Global transcriptional regulator CodY (codY) in Clostridioides difficile

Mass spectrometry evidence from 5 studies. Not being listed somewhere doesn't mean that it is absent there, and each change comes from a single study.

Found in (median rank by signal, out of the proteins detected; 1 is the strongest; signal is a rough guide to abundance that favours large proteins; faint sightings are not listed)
- cultured cells [rank 140 of 1600 (3 studies, 120 to 150)]
- spores [rank 130 of 1100 (1 study)]
- cultured cells (Clostridioides difficile with Agathobacter rectalis) [rank 170 of 1700 (1 study)]

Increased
- spores vs vegetative cells — spores of Clostridioides difficile 630 vs vegetative cells of Clostridioides difficile 630 grown in culture — 3.7x (n=3)